## SEPT2, Septin-2 in Homo sapiens

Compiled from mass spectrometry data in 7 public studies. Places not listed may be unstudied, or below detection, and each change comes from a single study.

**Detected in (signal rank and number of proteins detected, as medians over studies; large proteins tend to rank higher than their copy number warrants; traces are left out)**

osteoblasts [no. 260 of 7100 (1 study)]
bone marrow mesenchymal stem cells [no. 380 of 7100 (1 study)]
osteosarcoma cells [no. 460 of 7100 (1 study)]
OKF6/TERT1 cells [no. 400 of 4100 (1 study)]
HepaRG cells [no. 360 of 2200 (1 study)]
giant cell tumor of bone cells [no. 660 of 7000 (1 study)]
SCC61 cells [no. 470 of 3300 (1 study)]
JSQ-3 cells [no. 1000 of 3300 (1 study)]
SQ20B cells [no. 1200 of 3200 (1 study)]
CHME3 cells [no. 1400 of 3800 (1 study)]

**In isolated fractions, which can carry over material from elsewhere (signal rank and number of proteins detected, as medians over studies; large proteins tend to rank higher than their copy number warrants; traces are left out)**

Huh7 cells, nucleus [no. 620 of 4200 (1 study)]
Huh7 cells, cytoplasm [no. 830 of 5700 (1 study)]

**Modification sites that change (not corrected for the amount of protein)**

S73 phosphorylation (H7C2Y0): human pancreatic tissue | pancreatic tumor vs non-tumor tissue | 6.8× higher (n=15)